**Plasma amino acids in obese adults before a 16-week caloric restriction program**

Blood plasma was taken from obese adults (average BMI about 35) before they began 16 weeks of caloric restriction, in a study of how dieting improves insulin sensitivity. Free amino acids and related amines were derivatized with an amine-reactive tag and measured against isotope-labelled standards on a triple-quadrupole mass spectrometer.

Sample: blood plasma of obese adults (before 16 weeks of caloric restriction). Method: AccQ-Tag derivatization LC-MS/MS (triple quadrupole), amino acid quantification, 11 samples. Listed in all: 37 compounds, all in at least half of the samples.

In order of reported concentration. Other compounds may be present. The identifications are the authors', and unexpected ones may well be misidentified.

Glutamine
Alanine
Valine
Lysine
Glycine
Proline
Leucine
Threonine
Serine
Isoleucine
Cystine
Glutamic acid
Histidine
Tyrosine
Arginine
Phenylalanine
Tryptophan
Asparagine
Ornithine
Taurine
Citrulline
2-Aminobutyric acid
Methionine
1-Methylhistidine [seen in 10 of 11]
Hydroxyproline
Ethanolamine
3-Methylhistidine
beta-Alanine
Aspartic acid
allo-Isoleucine [seen in 9 of 11]
2-Aminoadipic acid
Sarcosine
3-Aminoisobutyric acid
Phosphoethanolamine
Hydroxylysine
Cystathionine
Homocystine [seen in 7 of 11]

Glutamine and alanine lead the list, which fits their role as the main carriers of nitrogen between organs. Valine comes next, with leucine and isoleucine further down; these branched-chain amino acids are often raised in obesity and insulin resistance. Minor metabolites such as homocystine, cystathionine and hydroxylysine sit at trace levels.